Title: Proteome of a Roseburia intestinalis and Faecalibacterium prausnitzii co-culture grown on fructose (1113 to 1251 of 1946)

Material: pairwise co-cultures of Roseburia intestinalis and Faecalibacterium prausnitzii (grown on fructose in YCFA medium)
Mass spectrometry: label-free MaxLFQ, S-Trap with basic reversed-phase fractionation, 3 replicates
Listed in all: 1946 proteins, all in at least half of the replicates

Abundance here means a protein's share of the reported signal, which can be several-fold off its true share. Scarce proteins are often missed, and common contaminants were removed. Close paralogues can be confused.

{"Gene or accession": "WP_163397092.1", "Protein": "hypothetical protein", "Matched species": "Faecalibacterium prausnitzii", "Abundance (ppm)": 92}
{"Gene or accession": "WP_006855953.1", "Protein": "XTP/dITP diphosphatase", "Matched species": "Roseburia intestinalis", "Abundance (ppm)": 92}
{"Gene or accession": "WP_049938250.1", "Protein": "flagellar motor protein MotB", "Matched species": "Roseburia intestinalis", "Abundance (ppm)": 91}
{"Gene or accession": "WP_005931562.1", "Protein": "ATP-dependent zinc metalloprotease FtsH", "Matched species": "Faecalibacterium prausnitzii", "Abundance (ppm)": 91}
{"Gene or accession": "WP_005930465.1", "Protein": "2-hydroxyglutaryl-CoA dehydratase", "Matched species": "Faecalibacterium prausnitzii", "Abundance (ppm)": 91}
{"Gene or accession": "WP_006856055.1", "Protein": "guanylate kinase", "Matched species": "Roseburia intestinalis", "Abundance (ppm)": 91}
{"Gene or accession": "WP_006858608.1", "Protein": "RNA-binding transcriptional accessory protein", "Matched species": "Roseburia intestinalis", "Abundance (ppm)": 91}
{"Gene or accession": "WP_005932756.1", "Protein": "purine permease", "Matched species": "Faecalibacterium prausnitzii", "Abundance (ppm)": 91}
{"Gene or accession": "WP_006855820.1", "Protein": "DUF4317 domain-containing protein", "Matched species": "Roseburia intestinalis", "Abundance (ppm)": 91}
{"Gene or accession": "WP_022112403.1", "Protein": "InlB B-repeat-containing protein", "Matched species": "Roseburia intestinalis", "Abundance (ppm)": 91}
{"Gene or accession": "WP_005936248.1", "Protein": "host-nuclease inhibitor protein Gam", "Matched species": "Faecalibacterium prausnitzii", "Abundance (ppm)": 91}
{"Gene or accession": "WP_006858982.1", "Protein": "NAD(P)/FAD-dependent oxidoreductase", "Matched species": "Roseburia intestinalis", "Abundance (ppm)": 91}
{"Gene or accession": "WP_006859040.1", "Protein": "adenosine deaminase", "Matched species": "Roseburia intestinalis", "Abundance (ppm)": 91}
{"Gene or accession": "WP_006855933.1", "Protein": "ABC transporter substrate-binding protein", "Matched species": "Roseburia intestinalis", "Abundance (ppm)": 91}
{"Gene or accession": "WP_022112240.1", "Protein": "NAD(P)-dependent glycerol-3-phosphate dehydrogenase", "Matched species": "Roseburia intestinalis", "Abundance (ppm)": 90}
{"Gene or accession": "WP_005936533.1", "Protein": "GNAT family N-acetyltransferase", "Matched species": "Faecalibacterium prausnitzii", "Abundance (ppm)": 90}
{"Gene or accession": "WP_006855395.1", "Protein": "LCP family protein", "Matched species": "Roseburia intestinalis", "Abundance (ppm)": 89}
{"Gene or accession": "WP_117533782.1", "Protein": "ECF transporter S component", "Matched species": "Faecalibacterium prausnitzii", "Abundance (ppm)": 89}
{"Gene or accession": "WP_006856220.1", "Protein": "O-acetylhomoserine aminocarboxypropyltransferase/cysteine synthase", "Matched species": "Roseburia intestinalis", "Abundance (ppm)": 89}
{"Gene or accession": "WP_035393714.1", "Protein": "sugar phosphate isomerase/epimerase", "Matched species": "Faecalibacterium prausnitzii", "Abundance (ppm)": 89}
{"Gene or accession": "WP_006856092.1", "Protein": "transcriptional repressor LexA", "Matched species": "Roseburia intestinalis", "Abundance (ppm)": 89}
{"Gene or accession": "WP_035393701.1", "Protein": "ROK family protein", "Matched species": "Faecalibacterium prausnitzii", "Abundance (ppm)": 89}
{"Gene or accession": "WP_005929453.1", "Protein": "ABC transporter ATP-binding protein", "Matched species": "Faecalibacterium prausnitzii", "Abundance (ppm)": 89}
{"Gene or accession": "WP_006858921.1", "Protein": "RNA degradosome polyphosphate kinase", "Matched species": "Roseburia intestinalis", "Abundance (ppm)": 89}
{"Gene or accession": "WP_006856668.1", "Protein": "teichoic acid biosynthesis protein", "Matched species": "Roseburia intestinalis", "Abundance (ppm)": 88}
{"Gene or accession": "WP_044999498.1", "Protein": "Asp-tRNA(Asn)/Glu-tRNA(Gln) amidotransferase subunit GatA", "Matched species": "Roseburia intestinalis", "Abundance (ppm)": 88}
{"Gene or accession": "WP_044999422.1", "Protein": "N-acetyl-gamma-glutamyl-phosphate reductase", "Matched species": "Roseburia intestinalis", "Abundance (ppm)": 88}
{"Gene or accession": "WP_005935658.1", "Protein": "nitroreductase family protein", "Matched species": "Faecalibacterium prausnitzii", "Abundance (ppm)": 88}
{"Gene or accession": "WP_035393742.1", "Protein": "Gfo/Idh/MocA family oxidoreductase", "Matched species": "Faecalibacterium prausnitzii", "Abundance (ppm)": 88}
{"Gene or accession": "WP_005933837.1", "Protein": "homoserine kinase", "Matched species": "Faecalibacterium prausnitzii", "Abundance (ppm)": 88}
{"Gene or accession": "WP_006857924.1", "Protein": "tRNA 4-thiouridine(8) synthase ThiI", "Matched species": "Roseburia intestinalis", "Abundance (ppm)": 88}
{"Gene or accession": "WP_005933031.1", "Protein": "PTS sugar transporter subunit IIB", "Matched species": "Faecalibacterium prausnitzii", "Abundance (ppm)": 88}
{"Gene or accession": "WP_006856319.1", "Protein": "hypoxanthine phosphoribosyltransferase", "Matched species": "Roseburia intestinalis", "Abundance (ppm)": 88}
{"Gene or accession": "WP_005933951.1", "Protein": "prolipoprotein diacylglyceryl transferase", "Matched species": "Faecalibacterium prausnitzii", "Abundance (ppm)": 87}
{"Gene or accession": "WP_006855594.1", "Protein": "cyclodeaminase/cyclohydrolase family protein", "Matched species": "Roseburia intestinalis", "Abundance (ppm)": 87}
{"Gene or accession": "WP_005932044.1", "Protein": "nucleoid-associated protein", "Matched species": "Faecalibacterium prausnitzii", "Abundance (ppm)": 86}
{"Gene or accession": "WP_006859074.1", "Protein": "deoxyuridine 5'-triphosphate nucleotidohydrolase yncF", "Matched species": "Roseburia intestinalis", "Abundance (ppm)": 86}
{"Gene or accession": "WP_006855621.1", "Protein": "methyl-accepting chemotaxis protein", "Matched species": "Roseburia intestinalis", "Abundance (ppm)": 86}
{"Gene or accession": "WP_005928761.1", "Protein": "hypothetical protein", "Matched species": "Faecalibacterium prausnitzii", "Abundance (ppm)": 86}
{"Gene or accession": "WP_035394634.1", "Protein": "serine dehydratase subunit alpha family protein", "Matched species": "Faecalibacterium prausnitzii", "Abundance (ppm)": 86}
{"Gene or accession": "WP_005933113.1", "Protein": "topoisomerase IV", "Matched species": "Faecalibacterium prausnitzii", "Abundance (ppm)": 85}
{"Gene or accession": "WP_005932875.1", "Protein": "class I SAM-dependent methyltransferase", "Matched species": "Faecalibacterium prausnitzii", "Abundance (ppm)": 85}
{"Gene or accession": "WP_006855928.1", "Protein": "ABC transporter ATP-binding protein", "Matched species": "Roseburia intestinalis", "Abundance (ppm)": 85}
{"Gene or accession": "WP_005929984.1", "Protein": "hypothetical protein", "Matched species": "Faecalibacterium prausnitzii", "Abundance (ppm)": 84}
{"Gene or accession": "WP_134523005.1", "Protein": "cysteine desulfurase NifS", "Matched species": "Roseburia intestinalis", "Abundance (ppm)": 84}
{"Gene or accession": "WP_006858126.1", "Protein": "xylulokinase", "Matched species": "Roseburia intestinalis", "Abundance (ppm)": 84}
{"Gene or accession": "WP_099357220.1", "Protein": "S1 RNA-binding domain-containing protein", "Matched species": "Faecalibacterium prausnitzii", "Abundance (ppm)": 84}
{"Gene or accession": "WP_006857645.1", "Protein": "NAD-dependent DNA ligase LigA", "Matched species": "Roseburia intestinalis", "Abundance (ppm)": 84}
{"Gene or accession": "WP_005922676.1", "Protein": "hypothetical protein", "Matched species": "Faecalibacterium prausnitzii", "Abundance (ppm)": 84}
{"Gene or accession": "WP_006858260.1", "Protein": "", "Matched species": "Roseburia intestinalis", "Abundance (ppm)": 84}
{"Gene or accession": "WP_006855927.1", "Protein": "cytidylate kinase-like family protein", "Matched species": "Roseburia intestinalis", "Abundance (ppm)": 84}
{"Gene or accession": "WP_005933909.1", "Protein": "glutamate synthase subunit beta", "Matched species": "Faecalibacterium prausnitzii", "Abundance (ppm)": 84}
{"Gene or accession": "WP_006857917.1", "Protein": "U32 family peptidase", "Matched species": "Roseburia intestinalis", "Abundance (ppm)": 84}
{"Gene or accession": "WP_006859069.1", "Protein": "helix-turn-helix domain-containing protein", "Matched species": "Roseburia intestinalis", "Abundance (ppm)": 84}
{"Gene or accession": "WP_005933373.1", "Protein": "RluA family pseudouridine synthase", "Matched species": "Faecalibacterium prausnitzii", "Abundance (ppm)": 84}
{"Gene or accession": "WP_006857530.1", "Protein": "hypothetical protein", "Matched species": "Roseburia intestinalis", "Abundance (ppm)": 83}
{"Gene or accession": "WP_044998504.1", "Protein": "polyphosphate:AMP phosphotransferase", "Matched species": "Roseburia intestinalis", "Abundance (ppm)": 83}
{"Gene or accession": "WP_006856062.1", "Protein": "hypothetical protein", "Matched species": "Roseburia intestinalis", "Abundance (ppm)": 83}
{"Gene or accession": "WP_134523362.1", "Protein": "PTS transporter subunit EIIC", "Matched species": "Roseburia intestinalis", "Abundance (ppm)": 83}
{"Gene or accession": "WP_006858258.1", "Protein": "DNA helicase PcrA", "Matched species": "Roseburia intestinalis", "Abundance (ppm)": 83}
{"Gene or accession": "WP_044999475.1", "Protein": "Uma2 family endonuclease", "Matched species": "Roseburia intestinalis", "Abundance (ppm)": 83}
{"Gene or accession": "WP_005934477.1", "Protein": "6-phosphofructokinase", "Matched species": "Faecalibacterium prausnitzii", "Abundance (ppm)": 83}
{"Gene or accession": "WP_005929471.1", "Protein": "phosphoglycerate dehydrogenase", "Matched species": "Faecalibacterium prausnitzii", "Abundance (ppm)": 83}
{"Gene or accession": "WP_005929049.1", "Protein": "16S rRNA (cytidine(1402)-2'-O)-methyltransferase", "Matched species": "Faecalibacterium prausnitzii", "Abundance (ppm)": 83}
{"Gene or accession": "WP_005936303.1", "Protein": "hypothetical protein", "Matched species": "Faecalibacterium prausnitzii", "Abundance (ppm)": 82}
{"Gene or accession": "WP_006857690.1", "Protein": "arginine--tRNA ligase", "Matched species": "Roseburia intestinalis", "Abundance (ppm)": 82}
{"Gene or accession": "WP_005929259.1", "Protein": "heavy metal-binding domain-containing protein", "Matched species": "Faecalibacterium prausnitzii", "Abundance (ppm)": 82}
{"Gene or accession": "WP_006855609.1", "Protein": "alpha-galactosidase", "Matched species": "Roseburia intestinalis", "Abundance (ppm)": 82}
{"Gene or accession": "WP_005930182.1", "Protein": "NADP-dependent isocitrate dehydrogenase", "Matched species": "Faecalibacterium prausnitzii", "Abundance (ppm)": 82}
{"Gene or accession": "WP_005934514.1", "Protein": "nucleoside hydrolase", "Matched species": "Faecalibacterium prausnitzii", "Abundance (ppm)": 82}
{"Gene or accession": "WP_006857125.1", "Protein": "Na/Pi cotransporter family protein", "Matched species": "Roseburia intestinalis", "Abundance (ppm)": 82}
{"Gene or accession": "WP_035393210.1", "Protein": "acetylglutamate kinase", "Matched species": "Faecalibacterium prausnitzii", "Abundance (ppm)": 82}
{"Gene or accession": "WP_005932195.1", "Protein": "phosphoribosylglycinamide formyltransferase", "Matched species": "Faecalibacterium prausnitzii", "Abundance (ppm)": 82}
{"Gene or accession": "WP_005933082.1", "Protein": "ATP synthase F1 subunit gamma", "Matched species": "Faecalibacterium prausnitzii", "Abundance (ppm)": 82}
{"Gene or accession": "WP_005934492.1", "Protein": "glutamine synthetase", "Matched species": "Faecalibacterium prausnitzii", "Abundance (ppm)": 81}
{"Gene or accession": "WP_035394439.1", "Protein": "TlyA family RNA methyltransferase", "Matched species": "Faecalibacterium prausnitzii", "Abundance (ppm)": 81}
{"Gene or accession": "WP_005934594.1", "Protein": "DUF262 domain-containing protein", "Matched species": "Faecalibacterium prausnitzii", "Abundance (ppm)": 81}
{"Gene or accession": "WP_005932873.1", "Protein": "YihA family ribosome biogenesis GTP-binding protein", "Matched species": "Faecalibacterium prausnitzii", "Abundance (ppm)": 81}
{"Gene or accession": "WP_044999495.1", "Protein": "Asp-tRNA(Asn)/Glu-tRNA(Gln) amidotransferase subunit GatC", "Matched species": "Roseburia intestinalis", "Abundance (ppm)": 81}
{"Gene or accession": "WP_035393349.1", "Protein": "M15 family metallopeptidase", "Matched species": "Faecalibacterium prausnitzii", "Abundance (ppm)": 81}
{"Gene or accession": "WP_005929060.1", "Protein": "gamma carbonic anhydrase family protein", "Matched species": "Faecalibacterium prausnitzii", "Abundance (ppm)": 81}
{"Gene or accession": "WP_006858832.1", "Protein": "Asp-tRNA(Asn)/Glu-tRNA(Gln) amidotransferase subunit GatB", "Matched species": "Roseburia intestinalis", "Abundance (ppm)": 81}
{"Gene or accession": "WP_005932333.1", "Protein": "cell division protein ZapA", "Matched species": "Faecalibacterium prausnitzii", "Abundance (ppm)": 81}
{"Gene or accession": "WP_006857626.1", "Protein": "phosphopentomutase", "Matched species": "Roseburia intestinalis", "Abundance (ppm)": 81}
{"Gene or accession": "WP_005929448.1", "Protein": "hypothetical protein", "Matched species": "Faecalibacterium prausnitzii", "Abundance (ppm)": 81}
{"Gene or accession": "WP_015561451.1", "Protein": "lactaldehyde reductase", "Matched species": "Roseburia intestinalis", "Abundance (ppm)": 81}
{"Gene or accession": "WP_035394038.1", "Protein": "Stp1/IreP family PP2C-type Ser/Thr phosphatase", "Matched species": "Faecalibacterium prausnitzii", "Abundance (ppm)": 81}
{"Gene or accession": "WP_005929481.1", "Protein": "glycerophosphodiester phosphodiesterase", "Matched species": "Faecalibacterium prausnitzii", "Abundance (ppm)": 80}
{"Gene or accession": "WP_005931054.1", "Protein": "S-ribosylhomocysteine lyase", "Matched species": "Faecalibacterium prausnitzii", "Abundance (ppm)": 80}
{"Gene or accession": "WP_006856568.1", "Protein": "peptidase T", "Matched species": "Roseburia intestinalis", "Abundance (ppm)": 80}
{"Gene or accession": "WP_006856949.1", "Protein": "NAD(P)/FAD-dependent oxidoreductase", "Matched species": "Roseburia intestinalis", "Abundance (ppm)": 80}
{"Gene or accession": "WP_005928993.1", "Protein": "L-serine ammonia-lyase, iron-sulfur-dependent, subunit beta", "Matched species": "Faecalibacterium prausnitzii", "Abundance (ppm)": 80}
{"Gene or accession": "WP_005929178.1", "Protein": "ParA family protein", "Matched species": "Faecalibacterium prausnitzii", "Abundance (ppm)": 80}
{"Gene or accession": "WP_006855388.1", "Protein": "1,4-alpha-glucan branching protein GlgB", "Matched species": "Roseburia intestinalis", "Abundance (ppm)": 80}
{"Gene or accession": "WP_006857473.1", "Protein": "chemotaxis response regulator protein-glutamate methylesterase", "Matched species": "Roseburia intestinalis", "Abundance (ppm)": 80}
{"Gene or accession": "WP_006856637.1", "Protein": "CDP-glucose 4,6-dehydratase", "Matched species": "Roseburia intestinalis", "Abundance (ppm)": 79}
{"Gene or accession": "WP_005932337.1", "Protein": "U32 family peptidase", "Matched species": "Faecalibacterium prausnitzii", "Abundance (ppm)": 79}
{"Gene or accession": "WP_006856441.1", "Protein": "hypothetical protein", "Matched species": "Roseburia intestinalis", "Abundance (ppm)": 79}
{"Gene or accession": "WP_163397094.1", "Protein": "ABC transporter ATP-binding protein", "Matched species": "Faecalibacterium prausnitzii", "Abundance (ppm)": 79}
{"Gene or accession": "WP_044999171.1", "Protein": "Fe-S-containing hydro-lyase", "Matched species": "Roseburia intestinalis", "Abundance (ppm)": 79}
{"Gene or accession": "WP_097770458.1", "Protein": "Cof-type HAD-IIB family hydrolase", "Matched species": "Faecalibacterium prausnitzii", "Abundance (ppm)": 79}
{"Gene or accession": "WP_099357233.1", "Protein": "aldo/keto reductase", "Matched species": "Faecalibacterium prausnitzii", "Abundance (ppm)": 79}
{"Gene or accession": "WP_035394063.1", "Protein": "peptide chain release factor 1", "Matched species": "Faecalibacterium prausnitzii", "Abundance (ppm)": 79}
{"Gene or accession": "WP_006856389.1", "Protein": "alpha-N-arabinofuranosidase", "Matched species": "Roseburia intestinalis", "Abundance (ppm)": 79}
{"Gene or accession": "WP_005932634.1", "Protein": "heavy metal translocating P-type ATPase", "Matched species": "Faecalibacterium prausnitzii", "Abundance (ppm)": 79}
{"Gene or accession": "WP_005932167.1", "Protein": "SPFH domain-containing protein", "Matched species": "Faecalibacterium prausnitzii", "Abundance (ppm)": 79}
{"Gene or accession": "WP_035394006.1", "Protein": "Zn-dependent alcohol dehydrogenase", "Matched species": "Faecalibacterium prausnitzii", "Abundance (ppm)": 78}
{"Gene or accession": "WP_005931348.1", "Protein": "ABC transporter ATP-binding protein", "Matched species": "Faecalibacterium prausnitzii", "Abundance (ppm)": 78}
{"Gene or accession": "WP_006855924.1", "Protein": "TrkA family potassium uptake protein", "Matched species": "Roseburia intestinalis", "Abundance (ppm)": 78}
{"Gene or accession": "WP_006858173.1", "Protein": "flavin reductase", "Matched species": "Roseburia intestinalis", "Abundance (ppm)": 78}
{"Gene or accession": "WP_005931309.1", "Protein": "DegV family protein", "Matched species": "Faecalibacterium prausnitzii", "Abundance (ppm)": 78}
{"Gene or accession": "WP_082210781.1", "Protein": "cell division ATP-binding protein FtsE", "Matched species": "Faecalibacterium prausnitzii", "Abundance (ppm)": 78}
{"Gene or accession": "WP_015522202.1", "Protein": "phosphoketolase family protein", "Matched species": "Roseburia intestinalis", "Abundance (ppm)": 78}
{"Gene or accession": "WP_006855347.1", "Protein": "patatin family protein", "Matched species": "Roseburia intestinalis", "Abundance (ppm)": 78}
{"Gene or accession": "WP_005929216.1", "Protein": "hypothetical protein", "Matched species": "Faecalibacterium prausnitzii", "Abundance (ppm)": 78}
{"Gene or accession": "WP_006858257.1", "Protein": "hypothetical protein", "Matched species": "Roseburia intestinalis", "Abundance (ppm)": 78}
{"Gene or accession": "WP_005932970.1", "Protein": "polyamine aminopropyltransferase", "Matched species": "Faecalibacterium prausnitzii", "Abundance (ppm)": 78}
{"Gene or accession": "WP_006855190.1", "Protein": "S41 family peptidase", "Matched species": "Roseburia intestinalis", "Abundance (ppm)": 77}
{"Gene or accession": "WP_005934946.1", "Protein": "glycoside hydrolase family 28 protein", "Matched species": "Faecalibacterium prausnitzii", "Abundance (ppm)": 77}
{"Gene or accession": "WP_015561246.1", "Protein": "V-type ATP synthase subunit B", "Matched species": "Roseburia intestinalis", "Abundance (ppm)": 77}
{"Gene or accession": "WP_006855961.1", "Protein": "glutamate-5-semialdehyde dehydrogenase", "Matched species": "Roseburia intestinalis", "Abundance (ppm)": 77}
{"Gene or accession": "WP_005934358.1", "Protein": "TIGR03960 family B12-binding radical SAM protein", "Matched species": "Faecalibacterium prausnitzii", "Abundance (ppm)": 77}
{"Gene or accession": "WP_134523391.1", "Protein": "insulinase family protein", "Matched species": "Roseburia intestinalis", "Abundance (ppm)": 77}
{"Gene or accession": "WP_006856421.1", "Protein": "alpha-N-arabinofuranosidase", "Matched species": "Roseburia intestinalis", "Abundance (ppm)": 77}
{"Gene or accession": "WP_005934524.1", "Protein": "Rrf2 family transcriptional regulator", "Matched species": "Faecalibacterium prausnitzii", "Abundance (ppm)": 77}
{"Gene or accession": "WP_099357247.1", "Protein": "histidinol dehydrogenase", "Matched species": "Faecalibacterium prausnitzii", "Abundance (ppm)": 77}
{"Gene or accession": "WP_006858603.1", "Protein": "S-methyl-5-thioribose-1-phosphate isomerase", "Matched species": "Roseburia intestinalis", "Abundance (ppm)": 76}
{"Gene or accession": "WP_035394114.1", "Protein": "QueT transporter family protein", "Matched species": "Faecalibacterium prausnitzii", "Abundance (ppm)": 76}
{"Gene or accession": "WP_006857055.1", "Protein": "biosynthetic-type acetolactate synthase large subunit", "Matched species": "Roseburia intestinalis", "Abundance (ppm)": 76}
{"Gene or accession": "WP_022112518.1", "Protein": "flavodoxin-dependent (E)-4-hydroxy-3-methylbut-2-enyl-diphosphate synthase", "Matched species": "Roseburia intestinalis", "Abundance (ppm)": 76}
{"Gene or accession": "WP_005931608.1", "Protein": "type II restriction endonuclease NgoMIV", "Matched species": "Faecalibacterium prausnitzii", "Abundance (ppm)": 76}
{"Gene or accession": "WP_015520465.1", "Protein": "ATP-binding protein", "Matched species": "Roseburia intestinalis", "Abundance (ppm)": 76}
{"Gene or accession": "WP_006858456.1", "Protein": "cardiolipin synthase", "Matched species": "Roseburia intestinalis", "Abundance (ppm)": 76}
{"Gene or accession": "WP_005932725.1", "Protein": "glutamate-5-semialdehyde dehydrogenase", "Matched species": "Faecalibacterium prausnitzii", "Abundance (ppm)": 75}
{"Gene or accession": "WP_006855385.1", "Protein": "glycosyl hydrolase family 18", "Matched species": "Roseburia intestinalis", "Abundance (ppm)": 75}
{"Gene or accession": "WP_006857727.1", "Protein": "fumarate hydratase", "Matched species": "Roseburia intestinalis", "Abundance (ppm)": 75}
{"Gene or accession": "WP_044999432.1", "Protein": "elongation factor 4", "Matched species": "Roseburia intestinalis", "Abundance (ppm)": 75}
{"Gene or accession": "WP_005933447.1", "Protein": "nucleoside kinase", "Matched species": "Faecalibacterium prausnitzii", "Abundance (ppm)": 75}
{"Gene or accession": "WP_035393312.1", "Protein": "tRNA 2-thiouridine(34) synthase MnmA", "Matched species": "Faecalibacterium prausnitzii", "Abundance (ppm)": 75}